**Bos taurus CKM (Creatine kinase M-type)**

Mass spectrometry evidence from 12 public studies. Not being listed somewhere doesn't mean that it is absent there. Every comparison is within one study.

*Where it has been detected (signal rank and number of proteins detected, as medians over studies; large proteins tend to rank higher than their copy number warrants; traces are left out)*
• skeletal muscle; no. 8 of 580 (2 studies, 6 to 11)
• longissimus thoracis muscle; no. 16 of 600 (1 study)
• foodcrust; no. 39 of 230 (1 study)
• long bone; no. 61 of 90 (1 study)
• vitreous humor; no. 240 of 1200 (1 study)
• milk (Bos mutus with Bos taurus); no. 220 of 410 (1 study)
• milk; no. 270 of 410 (1 study)
• submandibular gland; no. 990 of 3100 (1 study)
• myoblasts; no. 2600 of 4800 (1 study)

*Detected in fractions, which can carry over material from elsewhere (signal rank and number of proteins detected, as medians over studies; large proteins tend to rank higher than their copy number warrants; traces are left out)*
• bone, guanidine HCl extract; no. 45 of 620 (1 study)
• bone, hydroxylamine extract; no. 38 of 410 (1 study)
• heart, mitochondria; no. 160 of 3500 (1 study)

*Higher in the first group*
• small extracellular vesicles isolated by ultracentrifugation from foetal bovine serum; heat inactivation after EV depletion vs no heat inactivation: 2.3-fold (n=3)
• primary bovine myoblast lines derived from skeletal muscle and expanded in culture; conventional differentiation medium vs undifferentiated myoblasts in myoblast medium: 2.3-fold (n=2)